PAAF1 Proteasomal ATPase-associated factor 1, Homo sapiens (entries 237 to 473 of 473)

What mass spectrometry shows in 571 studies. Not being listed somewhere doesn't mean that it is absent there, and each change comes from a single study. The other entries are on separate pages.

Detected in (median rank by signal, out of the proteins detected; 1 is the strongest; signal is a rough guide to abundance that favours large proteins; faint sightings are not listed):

  Ramos cells — #3300 of 6600 (3 studies, 2000 to 4100)
  SEM cells — #3700 of 8100 (1 study)
  sperm — #2900 of 5000 (3 studies, 2600 to 3500)
  MUTZ-3 cells — #2700 of 4200 (1 study)
  HLE-B3 cells — #2800 of 4600 (1 study)
  HaCaT cells (Homo sapiens with Human alphaherpesvirus 1) — #3100 of 5800 (1 study)
  colon — #3100 of 5600 (2 studies, 2200 to 4000)
  enteroids — #3300 of 6300 (1 study)
  HFFF-TERT fibroblasts (Homo sapiens with Human betaherpesvirus 5) — #3700 of 7800 (1 study)
  colon cancer cells — #3300 of 6100 (1 study)
  endothelial colony forming cells — #3800 of 8300 (1 study)
  A549 cells (Homo sapiens with Severe acute respiratory syndrome coronavirus 2) — #3200 of 6000 (2 studies, 3000 to 3500)
  SIG-M5 cells — #3200 of 5800 (1 study)
  kidney — #3400 of 6400 (1 study)
  Hep3B2.1-7 cells — #3400 of 6600 (1 study)
  pancreatic cancer cells — #3500 of 7000 (2 studies, 2700 to 4300)
  OCI-AML3 cells — #3300 of 6000 (1 study)
  OCI-AML5 cells — #3200 of 5900 (1 study)
  D283 Med cells — #4100 of 9600 (1 study)
  KM12SM cells — #3500 of 6700 (1 study)
  medulloblastoma — #3700 of 7700 (2 studies, 3100 to 4300)
  blood outgrowth endothelial cells — #3900 of 8300 (1 study)
  H9 embryonic stem cells — #2900 of 4600 (1 study)
  EOL-1 cells — #3300 of 5900 (1 study)
  liver endothelial cells — #3900 of 8400 (1 study)
  neurons — #3200 of 5800 (1 study)
  RS4;11 cells — #3300 of 5800 (1 study)
  451Lu cells — #2700 of 4000 (1 study)
  iPSC-derived astrocytes (Homo sapiens with JC polyomavirus) — #3700 of 7600 (1 study)
  cortical organoids — #3000 of 4800 (1 study)
  esophagus — #3300 of 6000 (1 study)
  A549-ACE2 cells — #3300 of 6000 (2 studies, 2600 to 4100)
  PL-21 cells — #3300 of 5700 (1 study)
  MFM223 and MDA-MB-231 cells — #3600 of 6900 (1 study)
  HFFF2 cells — #3500 of 6700 (1 study)
  SK-N-SH cells (Homo sapiens with Severe acute respiratory syndrome coronavirus 2) — #2900 of 4600 (1 study)
  CD4+CCR6+ T cells — #3100 of 5000 (1 study)
  exocrine pancreas — #3600 of 6700 (1 study)
  OCI-AML2 cells — #3400 of 6100 (1 study)
  patient-derived tumoroids — #3500 of 6600 (1 study)
  SCC13 cells — #2900 of 4400 (1 study)
  iPSC-derived retinal pigment epithelium — #3800 of 7600 (1 study)
  MIA PaCa-2 cells — #3600 of 6900 (4 studies, 3200 to 3700)
  embryonic stem cells — #3900 of 8100 (4 studies, 3300 to 5200)
  HFFF2 cells (Homo sapiens with Human betaherpesvirus 5) — #3600 of 6800 (1 study)
  pancreatic duct-like organoids — #3100 of 5000 (2 studies, 2200 to 4000)
  HCT116 cells — #3800 of 7600 (10 studies, middle half 3100 to 4600)
  WM239A cells — #3700 of 7200 (1 study)
  rectal cancer — #2800 of 4000 (1 study)
  keratinocytes — #2900 of 4300 (3 studies, 2100 to 3000)
  LX-2 cells — #3800 of 7300 (2 studies, 3400 to 4200)
  A549-ACE2 cells (Homo sapiens with Severe acute respiratory syndrome coronavirus 2) — #3400 of 6000 (2 studies, 2900 to 4000)
  A673 cells — #3500 of 6300 (1 study)
  A549 cells (Homo sapiens with Influenza B virus) — #3300 of 5300 (1 study)
  THP-1 cells (Homo sapiens with Semliki Forest virus) — #3200 of 4900 (1 study)
  KG-1 cells — #3500 of 6000 (1 study)
  AC16 cells — #3600 of 6500 (2 studies, 3100 to 4100)
  jejunal enterocytes — #3500 of 6200 (1 study)
  T-REx-293 cells — #4300 of 8900 (1 study)
  SUM159PT cells — #3500 of 6000 (4 studies, 1700 to 3800)
  SKOV3-IP1 cells — #3600 of 6300 (1 study)
  HepAD38 cells — #3000 of 4400 (1 study)
  naive T cells — #3300 of 5400 (1 study)
  cerebral organoids — #3800 of 7200 (4 studies, 2500 to 4500)
  gingival fibroblasts (Homo sapiens with Human alphaherpesvirus 1) — #3300 of 5200 (1 study)
  HCT-15 cells — #3300 of 5400 (1 study)
  dermal fibroblasts — #3700 of 6400 (3 studies, 2800 to 4400)
  Flp-In T-REx 293 cells — #4200 of 8300 (1 study)
  MCF10A cells — #3900 of 7400 (3 studies, 2800 to 4700)
  pancreatic islets — #3500 of 5800 (2 studies, 2800 to 4200)
  monocyte-derived macrophages — #3500 of 5900 (3 studies, 3000 to 4400)
  HMC3 cells — #4100 of 8100 (2 studies, 3100 to 5100)
  A549-hACE2 cells — #3800 of 6700 (1 study)
  A549-hACE2 cells (Homo sapiens with Severe acute respiratory syndrome coronavirus 2) — #3800 of 6700 (1 study)
  hepatic stellate cells — #3700 of 6400 (1 study)
  JJN-3 cells — #4200 of 8400 (1 study)
  renal proximal tubular epithelial cells (Homo sapiens with BK polyomavirus) — #3700 of 6400 (1 study)
  Ishikawa cells — #3800 of 6800 (1 study)
  glioma stem cells — #4300 of 8500 (2 studies, 2700 to 5800)
  UT-7 cells — #3600 of 5900 (1 study)
  U-87 MG cells — #4000 of 7400 (3 studies, 1000 to 4300)
  LPS141 cells — #4200 of 8200 (1 study)
  cervical squamous cell carcinoma cells — #3800 of 6300 (1 study)
  placenta barrier model — #4000 of 7000 (1 study)
  SD-1 cells — #3600 of 5700 (1 study)
  brain organoids (Homo sapiens with Oropouche virus) — #3500 of 5200 (1 study)
  NCI-H1568 cells — #4100 of 7200 (1 study)
  EGI-1 cells — #3700 of 5800 (1 study)
  PLB-985 cells — #3700 of 5900 (1 study)
  Ewing sarcoma cells — #4100 of 7300 (1 study)
  T-ALL cells — #4200 of 7500 (1 study)
  Huh7 cells — #4300 of 7800 (6 studies, 2600 to 4900)
  BE(2)-C cells — #4200 of 7400 (1 study)
  renal proximal tubular epithelial cells — #3900 of 6400 (1 study)
  VCaP cells — #3800 of 6300 (2 studies, 3300 to 4400)
  OE33 cells — #3600 of 5500 (1 study)
  Caco-2 cells (Homo sapiens with Severe acute respiratory syndrome coronavirus 2) — #3500 of 5200 (3 studies, 2300 to 3600)
  A-498 cells — #4200 of 7400 (1 study)
  breast tumor — #4000 of 6700 (1 study)
  SK-N-BE(2) cells — #4300 of 7600 (1 study)
  kidney tubulointerstitium — #4100 of 6800 (1 study)
  Calu-3 cells — #4300 of 7400 (2 studies, 3800 to 4700)
  pancreatic neuroendocrine neoplasm — #4100 of 7000 (1 study)
  TEX cells — #4100 of 6800 (1 study)
  LM2 cells — #4300 of 7400 (1 study)
  liver — #3700 of 5400 (3 studies, 3200 to 4100)
  thoracic aorta — #4200 of 6800 (1 study)
  peripheral blood leukemia cells — #3800 of 5800 (1 study)
  VL-17A cells — #3900 of 6100 (1 study)
  fibroblasts — #4200 of 7000 (4 studies, 2900 to 5100)
  LNCaP AI cells — #4200 of 6700 (1 study)
  LGG275 astrocytoma cells — #3700 of 5300 (1 study)
  COR-L24 cells — #4700 of 8500 (1 study)
  iPSC-derived cardiac cells — #4300 of 6800 (1 study)
  MCF7 and T47D cells — #4500 of 7400 (1 study)
  fibroblasts (Homo sapiens with Human betaherpesvirus 5) — #4300 of 6900 (1 study)
  Calu-3 cells (Homo sapiens with Severe acute respiratory syndrome coronavirus 2) — #4500 of 7400 (3 studies, 3700 to 5000)
  testis — #3900 of 5700 (1 study)
  HCCLM3 cells — #4000 of 5800 (1 study)
  ML-2 cells — #4000 of 5800 (1 study)
  skin tumor — #4200 of 6500 (1 study)
  ARPE-19 cells — #4800 of 8300 (1 study)
  fibroblasts (Homo sapiens with human cytomegalovirus) — #4300 of 6600 (1 study)
  NCI-H929 cells — #4900 of 8500 (1 study)
  AsPC-1 cells — #4300 of 6700 (1 study)
  pancreas — #4200 of 6400 (1 study)
  BT-20 cells — #4800 of 8100 (1 study)
  metastatic pancreatic ductal adenocarcinoma tumor — #4400 of 7000 (1 study)
  GSC456 glioblastoma stem cells — #4400 of 7000 (1 study)
  iPSC-derived cardiomyocytes — #5600 of 11000 (1 study)
  KYSE-270 cells — #4800 of 8300 (1 study)
  A549 cells (Homo sapiens with Influenza A virus) — #4900 of 8600 (3 studies, 2500 to 5300)
  Huh7 cells (Homo sapiens with MERS coronavirus) — #4500 of 6900 (1 study)
  transplanted colon organoids — #4400 of 6700 (1 study)
  1BR3-hTERT cells — #4700 of 7400 (1 study)
  liver metastasis — #4600 of 7000 (1 study)
  GP2d cells — #4300 of 6200 (1 study)
  iPSC-derived neuronal cells — #4800 of 7600 (1 study)
  OCI-Ly1 cells — #4900 of 7900 (1 study)
  white matter — #4600 of 6900 (1 study)
  SW1990 cells — #4600 of 7000 (1 study)
  TT cells — #5000 of 8100 (1 study)
  pericytes — #4500 of 6500 (1 study)
  OV231 cells — #4700 of 7200 (1 study)
  pericytes (Homo sapiens with Human immunodeficiency virus 1 with Severe acute respiratory syndrome coronavirus 2) — #4500 of 6500 (1 study)
  SaOS-2 cells — #4700 of 7000 (1 study)
  293T cells — #4900 of 7600 (1 study)
  RC-K8 cells — #5000 of 7800 (1 study)
  293T cells (Homo sapiens with Severe acute respiratory syndrome coronavirus 2) — #5000 of 7600 (1 study)
  retinal pigment epithelium — #4900 of 7100 (1 study)
  valve interstitial cells — #5200 of 7600 (1 study)
  prefrontal cortex — #5700 of 8500 (1 study)
  head and neck squamous cell carcinoma tumor — #6200 of 9200 (1 study)
  SNU-C5 cells (Homo sapiens with Escherichia coli) — #6200 of 9100 (1 study)

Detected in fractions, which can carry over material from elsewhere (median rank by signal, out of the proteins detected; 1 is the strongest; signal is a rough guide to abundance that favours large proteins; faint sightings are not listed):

  Man-13 embryonic stem cells, culture medium — #180 of 2300 (1 study)
  MIA PaCa-2 cells, culture medium — #680 of 2500 (1 study)
  IMR-90 cells, soluble fraction — #1500 of 7100 (1 study)
  HEK293F cells, cytoplasm — #1300 of 5700 (1 study)
  SW480 cells, culture medium — #1300 of 5100 (1 study)
  A549 cells, late endosomes (Homo sapiens with Influenza A virus) — #1900 of 7200 (1 study)

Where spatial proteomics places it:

  cytosol — U2OS cells, HEK293 cells, iNeurons, CFBE41o- cells

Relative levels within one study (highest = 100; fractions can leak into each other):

  MCF7 cells 100, LCC2 cells 74, HCC1569 cells 63, SK-BR-3 cells 62, down to HCC1187 cells 44
  KG-1a cells 100, SKM-1 cells 94, MM6 cells 92, MM1 cells 84, down to ML-2 cells 34
  SK-MEL-1 cells 100, G-361 cells 63, SK-MEL-3 cells 50, A375 cells 43, down to SH-4 cells 32
  Jurkat cells 100, HEK293T cells 56, CAL-33 cells 41, SK-N-AS cells 21
  SNU-182 cells 100, SNU-387 cells 84, HepG2 cells 80, HuH-6 cells 66, down to PH5CH hepatocytes 24
  Jurkat cells 100, K562 cells 96, BLM cells 61, SK-MEL-147 cells 57, down to LPS141 cells 19
  SNU-182 cells 100, SNU-387 cells 83, HepG2 cells 80, Huh-6 cells 66, down to PH5CH cells 23
  NCI-H23 cells culture medium 100, NCI-H1437 cells culture medium 52, NCI-H1975 cells culture medium 27
  NIH:OVCAR-3 cells 100, SK-OV-3 cells 86, KURAMOCHI cells 54, A2780 cells 52, down to CaOV3 cells 35
  fractions of neural stem cells: cytosol 100, whole 87, nucleus 26

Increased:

  human 22Rv1 prostate cancer cells vs human RWPE-1 benign prostate epithelial cells | 22Rv1 prostate cancer cells vs benign RWPE-1 cells, both in MEM | 2.1-fold (n=3)
  human A549 lung carcinoma cells | 4 Gy ionizing radiation vs unirradiated, both PRDX6 knockdown | 2.1-fold (n=3)
  human Calu-3 cells | SARS-CoV-2 infection (24 h) vs mock | 1.3-fold (n=3)
  human cerebral organoids derived from stem cells | day 43 vs day 0 of differentiation | 1.5-fold (n=4)
  human cerebral organoids derived from stem cells | day 120 vs day 0 of differentiation | 1.5-fold (n=4)
  adipocytes differentiated in culture from stromal vascular fraction cells of human subcutaneous adipose tissue | rosiglitazone vs solvent control | 2.2-fold (n=7)
  human DLD-1 colorectal cancer cells | WEHI-092 (10 µM, 6 h) vs DMSO | 1.8-fold (n=5)
  human DLD-1 colorectal adenocarcinoma cells | WEHI-092 (6 h) vs DMSO | 1.8-fold (n=5)
  embryoid bodies differentiated from human hi12 iPSCs vs human hi12 induced pluripotent stem cells | embryoid bodies vs iPSCs | 1.4-fold (n=3)
  human HEK293T cells | MG132 vs DMSO in cysteine-free medium | 1.7-fold (n=4)
  CD34-positive hematopoietic stem cells from mobilized peripheral blood of healthy donors, expanded in vitro | 14 days on 2D polystyrene vs day 0 | 1.7-fold (n=4)
  human HT29 colorectal cancer cells | PHD2 and GSTP1 double knockout vs control | 1.6-fold (n=3)
  human Huh7 hepatoma cells | MERS-CoV infection (24 h) vs mock | 1.4-fold (n=3)
  proliferative early-passage human IMR90 lung fibroblasts | Inflachromene (5 days) vs untreated | 1.5-fold (n=3)
  H9 human embryonic stem cells differentiating into induced neurons by NGN2 induction | day 8 vs day 0 of neuronal differentiation | 1.4-fold (n=2)
  H9 human embryonic stem cells differentiating into induced neurons by NGN2 induction | day 10 vs day 0 of neuronal differentiation | 1.4-fold (n=2)
  H9 human embryonic stem cells differentiating into induced neurons by NGN2 induction | day 12 vs day 0 of neuronal differentiation | 1.4-fold (n=2)
  day-12 induced neurons derived from human H9 embryonic stem cells | ATG12 knockout vs wild type | 1.4-fold (n=3)
  human induced pluripotent stem cells 201B7 vs human dermal fibroblasts HDF1388 in culture | iPSC 201B7 vs parental dermal fibroblasts | 2.1-fold (n=3)
  liver tissue of hepatocellular carcinoma patients | hepatocellular carcinoma tumor vs matched adjacent non-tumor tissue | 2.6-fold (n=8)
  formalin-fixed paraffin-embedded liver tissue from patients with hepatocellular carcinoma | lymphocyte-rich hepatocellular carcinoma vs adjacent normal tissue | 2.1-fold (n=13)
  human PC3 prostate cancer cells vs human RWPE-1 benign prostate epithelial cells | PC3 prostate cancer cells vs benign RWPE-1 cells, both in MEM | 1.8-fold (n=3)
  human RD embryonal rhabdomyosarcoma cells | STAU1 knockdown vs control | 1.5-fold (n=3)
  human SH-SY5Y neuroblastoma cells | differentiation for 10 days vs undifferentiated, wild type | 1.7-fold (n=3)
  human pluripotent stem cells differentiating into cerebral organoids | 4 days vs 0 min of differentiation | 1.3-fold (n=4)

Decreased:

  human A375 melanoma cells | CR-1-31-B (10 nM, 36 h) vs DMSO | 1.8-fold (n=4)
  human A549 lung adenocarcinoma cells pre-treated with interferon alpha | RTCB knockout vs non-targeting control, both pre-treated with interferon alpha | quantified only in NTC control (n=4)
  extracellular vesicles isolated from human amniotic fluid | term vs second trimester gestation | 4.6-fold (n=6)
  human neocortex-derived neuroepithelial stem cell cultures | 120 days of differentiation vs undifferentiated stem cells | 2.7-fold (n=2)
  microdissected parenchymal regions of pancreas from pancreatic ductal adenocarcinoma patients | neoplastic parenchyma vs histologically healthy acinar parenchyma | 2.6-fold (n=9)
  human GSC456 glioblastoma stem cells | YRDC knockdown vs control knockdown, both in high threonine medium | 1.3-fold (n=4)
  human imBMEP-A immortalized bone marrow erythroid progenitor cells | day 7 vs day 0 of differentiation | 2.4-fold (n=8)
  human hiPSC-derived Ngn2-induced neurons vs human hiPSCs | Ngn2-induced neurons (18 days) vs hiPSCs | 2.2-fold (n=2)
  human Ff-I01 iPSCs differentiated into hepatocyte-like cells in 2D culture | day 7 of differentiation vs day 0 iPSCs | 1.6-fold (n=3)
  human Ff-I01 iPSCs differentiated into hepatocyte-like cells in 2D culture | day 9 of differentiation vs day 0 iPSCs | 1.6-fold (n=3)
  human Ff-I01 iPSCs differentiated into hepatocyte-like cells in 2D culture | day 11 of differentiation vs day 0 iPSCs | 2.2-fold (n=3)
  human Ff-I01 iPSCs differentiated into hepatocyte-like cells in 2D culture | day 13 of differentiation vs day 0 iPSCs | 2.7-fold (n=3); this study has 2 more such comparisons
  human jejunal enteroids derived from adult stem cells | basal-out suspension culture vs Matrigel culture, both in differentiation medium for 6 days | 1.9-fold (n=4)
  human jejunal enteroids derived from adult stem cells | apical-out suspension culture vs Matrigel culture, both in differentiation medium for 6 days | 3.5-fold (n=4)
  human LX2 hepatic stellate cells | A-83-01 vs no inhibitor, both with TGFb | 1.7-fold (n=3)
  pancreatic cells differentiated in vitro from human embryonic stem cell line HUES8 | day 59 duct-like organoids vs day 13 pancreatic progenitors | 1.3-fold (n=3)
  human ReNcell neural stem cells differentiated into neurons | day 18 vs day 0 of neuronal induction, 3D culture | 1.9-fold (n=2)

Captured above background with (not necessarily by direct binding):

  immunoprecipitates from human chronic lymphocytic leukemia cells vs immunoprecipitates from human B-cell lysates | TCL1A antibody pull-down vs IgG isotype control | quantified only in CLL TCL1A IP (n=3)
  streptavidin pull-downs from human HCT116 cells | RPN11-tag pull-down vs untagged wild-type control, both crosslinked | quantified only in RPN11 bait (n=2)
  streptavidin pull-downs from human HCT116 cells | RPN11-biotin pull-down vs untagged wild-type control, not crosslinked | quantified only in RPN11 bait (n=2)
  streptavidin pull-downs from human HCT116 cells | RPN1-biotin pull-down vs untagged wild-type control, not cross-linked | quantified only in RPN1 tag (n=2)
  streptavidin pull-downs of biotinylated proteins from human HEK293 (Flp-In T-REx) cells expressing PSMA4-miniTurbo vs streptavidin pull-downs of biotinylated proteins from human HEK293 (Flp-In T-REx) cells expressing miniTurbo alone | PSMA4-miniTurbo pull-down vs miniTurbo-only control pull-down, both untreated | 3.4-fold (n=4)
  APEX2 proximity-labelling streptavidin pull-downs from human HEK293 Flp-In T-REx cells | APEX2-ULK1 vs APEX2 alone, both with non-targeting siRNA | 4.8-fold (n=3)
  pull-downs from the cytoplasmic fraction of DSP-crosslinked human HEK293-F cells | anti-CCT3 IP vs mock IgG IP, cytoplasmic fraction | quantified only in cytoplasm CCT3 (n=4)
  Strep-Tactin pull-downs from human HEK293T cell lysate | ubiquitin pull-down vs empty beads | 3.3-fold (n=3)
  streptavidin pull-downs from human HEK293T (Flp-In T-REx 293) cells with tetracycline-induced expression of the biotin ligase BirA*, grown with biotin | PSMA4-BirA* pull-down vs BirA* alone | 5.6-fold (n=4)
  streptavidin pull-downs from human HEK293T (Flp-In T-REx 293) cells with tetracycline-induced expression of the biotin ligase BirA*, grown with biotin | PSMC2-BirA* pull-down vs BirA* alone | 51-fold (n=4)
  Af1521 macrodomain pull-downs from human HEK293T cells expressing YFP-PARP14 vs empty control-bead pull-downs from human HEK293T cells expressing YFP-PARP14 | Af1521 beads vs empty beads, with wild-type PARP14 expressed | quantified only in WT Af1521 (n=5, technical repeats)
  Af1521 macrodomain pull-downs from human HEK293T cells expressing YFP-PARP14 vs empty control-bead pull-downs from human HEK293T cells expressing YFP-PARP14 | Af1521 beads vs empty beads, with macrodomain 1 mutant PARP14 expressed | quantified only in MD1 Af1521 (n=5, technical repeats)

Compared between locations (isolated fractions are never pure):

  Homo sapiens A549 cells | late vs early endosomes, infected without amphotericin B | 2.6-fold higher (n=3)
  Homo sapiens CD4+ T cells | nucleus vs cytosol, resting cells | 3.1-fold lower (n=3)
  Homo sapiens CD4+ T cells | membrane/organelle fraction vs cytosol, resting cells | 2-fold lower (n=3)
  Homo sapiens HEK293F cells | nuclear fraction vs cytoplasmic fraction | 3.2-fold lower (n=4)
  Homo sapiens | hepatic stellate cells vs hepatocytes | 6.1-fold higher (n=3)
  Homo sapiens | HepG2 cells vs PH5CH hepatocytes | 3.3-fold higher (n=3)
  Homo sapiens | HLE cells vs PH5CH hepatocytes | 2.4-fold higher (n=3)
  Homo sapiens | hiPS cells vs HEK293 cells, both carrying inducible KRAB-dCas9 | 2.2-fold lower (n=3)
  Homo sapiens | KURAMOCHI vs NIHOVCAR3 cells | 1.9-fold lower (n=6)
  Homo sapiens | liver sinusoidal endothelial cells vs hepatocytes | 7.4-fold higher (n=3)
  human neural stem cells | nucleus vs whole cell input | 3.4-fold lower (n=4)
  human neural stem cells | nucleus vs cytosol | 3.9-fold lower (n=4)